ypiA, TPR repeat-containing protein YpiA, Bacillus subtilis

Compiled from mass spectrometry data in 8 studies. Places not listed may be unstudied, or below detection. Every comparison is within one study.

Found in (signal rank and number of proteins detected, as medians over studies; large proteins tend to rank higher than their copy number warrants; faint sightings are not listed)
  spores and germinating cells | rank 490 of 1500 (1 study)
  pellicle biofilm | rank 780 of 2500 (1 study)
  cultured cells | rank 900 of 1700 (6 studies, 660 to 1100)

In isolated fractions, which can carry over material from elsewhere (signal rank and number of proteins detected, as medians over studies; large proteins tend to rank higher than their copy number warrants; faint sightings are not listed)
  cultured cells, soluble fraction | rank 500 of 1700 (1 study)

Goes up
  ymcA deletion vs wild type, late exponential phase — Bacillus subtilis 168 cells grown in LB — 1.6x (n=4)

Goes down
  transition phase vs late exponential phase, ymcA deletion — Bacillus subtilis 168 cells grown in LB — 1.6x (n=4)